## Francisella tularensis FTN_0973 – Peroxiredoxin of the AhpC/TSA family

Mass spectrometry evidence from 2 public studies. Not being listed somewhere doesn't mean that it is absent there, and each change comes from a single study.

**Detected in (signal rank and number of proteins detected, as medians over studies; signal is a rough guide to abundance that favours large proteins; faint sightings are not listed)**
  cultured cells — no. 16 of 1300 (1 study)

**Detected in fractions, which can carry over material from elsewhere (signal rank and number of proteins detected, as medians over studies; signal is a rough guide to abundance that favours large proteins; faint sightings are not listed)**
  cultured cells, membranes — no. 130 of 1100 (1 study)

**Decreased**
  lpxD1 null mutant vs wild type, both at 18 °C — membrane-enriched fraction of Francisella tularensis subsp. novicida U112 cultures — 2-fold (n=3)